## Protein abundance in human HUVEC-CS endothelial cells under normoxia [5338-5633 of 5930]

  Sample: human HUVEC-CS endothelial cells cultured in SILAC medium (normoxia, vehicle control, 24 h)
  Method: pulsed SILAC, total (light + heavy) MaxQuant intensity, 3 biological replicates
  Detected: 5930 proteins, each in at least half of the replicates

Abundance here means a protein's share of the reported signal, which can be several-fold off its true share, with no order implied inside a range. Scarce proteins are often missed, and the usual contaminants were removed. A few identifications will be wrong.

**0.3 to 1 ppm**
Symbol,Accession
ABHD17B,Q5VST6
ACAD10,Q6JQN1
ACOT8,O14734
ACVR1,Q04771
ADAM15,Q13444
AEBP2,Q6ZN18
AGFG2,O95081
AGPAT1,Q99943
ALG13,A0A096LP10
ALKBH2,Q6NS38
AMN1,Q8IY45
AP4B1,Q9Y6B7
AP5S1,Q9NUS5
ARFGEF3,Q5TH69
ARHGAP12,Q8IWW6
ARHGAP19,Q14CB8
ARK2N,Q96B23
ARL13B,Q3SXY8
ARMC5,Q96C12
ARMC7,Q9H6L4
ASAP2,O43150
ASF1A,Q9Y294
ATE1,O95260
ATF2,P15336
ATF6B,Q99941
ATG2A,Q2TAZ0
ATP13A3,Q9H7F0
B3GLCT,Q6Y288
BARD1,Q99728
BATF3,Q9NR55
BDH1,Q02338
BLOC1S3,Q6QNY0
BORCS6,Q96GS4
BRPF3,Q9ULD4
C6orf89,Q6UWU4
C9orf40,Q8IXQ3
CACTIN,Q8WUQ7
CACUL1,Q86Y37
CARS,E9PLP0
CASP6,P55212
CASP9,P55211
CBX4,O00257
CBX8,Q9HC52
CCDC85C,A6NKD9
CDC6,Q99741
CDCA4,Q9BXL8
CDK16,Q00536
CENPI,Q92674
CENPU,Q71F23
CEP170B,Q9Y4F5
CEP192,Q8TEP8
CEP57,Q86XR8
CEP83,Q9Y592
CHD3,Q12873
CHPT1,Q8WUD6
CHST3,Q7LGC8
CKB,P12277
CLCN7,P51798
CLDND1,D6RC11
CLEC16A,Q2KHT3
CNNM3,Q8NE01
COA1,Q9GZY4
CPA4,Q9UI42
CTIF,O43310
CWF19L2,Q2TBE0
CYLD,Q9NQC7
DDHD2,O94830
DDR1,Q08345
DEPDC1,Q5TB30
DGCR6L,Q9BY27
DGKE,P52429
DHTKD1,Q96HY7
DNAJC6,O75061
DPH3,Q96FX2
DTL,Q9NZJ0
DUS1L,Q6P1R4
E2F3,O00716
EEF2KMT/FAM86B1/FAM86B2,Q96G04
EID2,Q8N6I1
EIF4EBP1,Q13541
ELF2,Q15723
EMC9,Q9Y3B6
EMSY,Q7Z589
ERCC4,Q92889
ERGIC3,Q9Y282
EXO1,Q9UQ84
FAM169A,Q9Y6X4
FBXO11,Q86XK2
FBXO21,O94952
FBXO4,Q9UKT5
FBXO42,Q6P3S6
FHIP2A,Q5W0V3
FHOD3,Q2V2M9
FKRP,Q9H9S5
FN3K,Q9H479
GALT,P07902
GAS2L1,Q99501
GDAP1,Q8TB36
GDE1,Q9NZC3
GEMIN6,Q8WXD5
GEMIN7,Q9H840
GGA3,Q9NZ52
GHDC,Q8N2G8
GOLPH3L,Q9H4A5
GON4L,Q3T8J9
GPATCH1,Q9BRR8
GPR180,Q86V85
GPSM2,P81274
GRPEL2,Q8TAA5
GSDME,O60443
GSTZ1,O43708
GUF1,Q8N442
HEATR5A,Q86XA9
HINT3,Q9NQE9
HYLS1,Q96M11
IFI30,P13284
IFT20,Q8IY31
IFT22,Q9H7X7
IFT27,Q9BW83
IMPACT,Q9P2X3
INPP5K,Q9BT40
INTS8,Q75QN2
ITPR1,Q14643
KANSL1,Q7Z3B3
KAT8,Q9H7Z6
KBTBD2,Q8IY47
KCNN4,O15554
KCTD10,Q9H3F6
KIAA1191,Q96A73
KIF7,Q2M1P5
KLHL7,Q8IXQ5
KMT2B,Q9UMN6
KPTN,Q9Y664
LACTB,P83111
LDAH,Q9H6V9
LIG4,P49917
LIN54,Q6MZP7
LPIN3,Q9BQK8
LZTR1,Q8N653
MALSU1,Q96EH3
MAML1,Q92585
MAN2B1,O00754
MARF1,Q9Y4F3
MB21D2,Q8IYB1
MCM10,Q7L590
MED9,Q9NWA0
METTL14,Q9HCE5
MIB1,Q86YT6
MICU1,Q9BPX6
MMS22L,Q6ZRQ5
MOB3A,Q96BX8
MOCOS,Q96EN8
MRPL35,Q9NZE8
MRPS15,P82914
MSRA,Q9UJ68
MTARC2,Q969Z3
MYBL2,P10244
NAA16,Q6N069
NAGPA,Q9UK23
NCBP2AS2,Q69YL0
NCK2,O43639
NCOA7,Q8NI08
NDOR1,Q9UHB4
NEIL2,Q969S2
NIN,Q8N4C6
NPRL2,Q8WTW4
NRBF2,Q96F24
NSMCE4A,Q9NXX6
NT5C,Q8TCD5
NTAQ1,Q96HA8
OXNAD1,Q96HP4
OXR1,Q8N573
PARS2,Q7L3T8
PASK,Q96RG2
PEX11B,O96011
PHF19,Q5T6S3
PHF21A,Q96BD5
PHLPP2,Q6ZVD8
PIBF1,Q8WXW3
PIKFYVE,Q9Y2I7
PINX1,Q96BK5
PMS2,P54278
PNMA1,Q8ND90
POGLUT2,Q6UW63
POLK,Q9UBT6
POT1,Q9NUX5
PPP1R3D,O95685
PPP2R3A,Q06190
PRKAR1B,P31321
PRMT9,Q6P2P2
PSEN1,P49768
PTGR3,Q8N4Q0
PTK7,Q13308
PTPRJ,Q12913
PUDP,Q08623
RABAC1,Q9UI14
RCCD1,A6NED2
RESF1,Q9HCM1
RFXAP,O00287
RHBDD2,Q6NTF9
RHOB,P62745
RIC8B,Q9NVN3
RILPL1,Q5EBL4
RILPL2,Q969X0
RLF,Q13129
RNF167,Q9H6Y7
RNF169,Q8NCN4
RNF170,Q96K19
RNF187,Q5TA31
RNF41,Q9H4P4
RPAP2,Q8IXW5
RPP25,Q9BUL9
RSBN1,Q5VWQ0
SBF1,O95248
SCFD2,Q8WU76
SDHAF3,Q9NRP4
SECISBP2L,Q93073
SEMA4B,Q9NPR2
SESTD1,Q86VW0
SGTB,Q96EQ0
SH3BP5L,Q7L8J4
SHB,Q15464
SIK3,Q9Y2K2
SLC25A21,Q9BQT8
SLC25A44,Q96H78
SMARCA2,P51531
SMARCAL1,Q9NZC9
SMUG1,Q53HV7
SNX7,Q9UNH6
SPOP,O43791
SPRY2,O43597
STAMBPL1,Q96FJ0
STARD4,Q96DR4
STAT5B,P51692
STIL,Q15468
SUPT7L,O94864
SZT2,Q5T011
TAF1,P21675
TAF5L,O75529
TAF9B,Q9HBM6
TANK,Q92844
TAX1BP1,Q86VP1
TBC1D1,Q86TI0
TBPL1,P62380
TDP1,Q9NUW8
TFAP4,Q01664
TGOLN2,O43493
TLK2,Q86UE8
TMBIM6,F8VR05
TMEM245,Q9H330
TMEM267,Q0VDI3
TMLHE,Q9NVH6
TRAF3,Q13114
TRAF4,Q9BUZ4
TRAPPC1,Q9Y5R8
TRIAP1,O43715
TRIM37,O94972
TROAP,Q12815
TRPM4,Q8TD43
TSR3,Q9UJK0
TTC28,Q96AY4
TTC7A,Q9ULT0
TTF1,Q15361
TUT1,Q9H6E5
TUT7,Q5VYS8
TXNL4A,P83876
TYK2,P29597
TYW5,A2RUC4
UBAC2,Q8NBM4
UBN1,Q9NPG3
UBR3,Q6ZT12
UNC119,Q13432
UNC13D,Q70J99
UNC93B1,Q9H1C4
URGCP,Q8TCY9
USP34,Q70CQ2
UTP23,Q9BRU9
UVRAG,Q9P2Y5
VRK3,Q8IV63
WDFY3,Q8IZQ1
YAE1,Q9NRH1
YEATS2,Q9ULM3
YIPF3,Q9GZM5
ZBED1,O96006
ZDHHC20,Q5W0Z9
ZFAND5,O76080
ZMYM1,Q5SVZ6
ZNF106,Q9H2Y7
ZNF143,P52747
ZNF280C,Q8ND82
ZNF316,A6NFI3
ZNF609,O15014
ZNF706,Q9Y5V0
ZNF827,Q17R98
ZNF845,Q96IR2
ZYG11B,Q9C0D3